**Purple acid phosphatase (LOC100814531), Glycine max [I1K0B0]**

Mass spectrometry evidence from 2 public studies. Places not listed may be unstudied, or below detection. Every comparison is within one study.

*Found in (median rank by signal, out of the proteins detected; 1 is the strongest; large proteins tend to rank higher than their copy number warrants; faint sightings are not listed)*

- leaf (Glycine max with Tetranychus urticae) | no. 210 of 840 (1 study)
- leaf | no. 1600 of 4000 (2 studies, 480 to 2700)

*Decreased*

- Tetranychus urticae infestation (21 days) vs not infested — leaves of soybean plants (Glycine max) — 2.1-fold (n=3)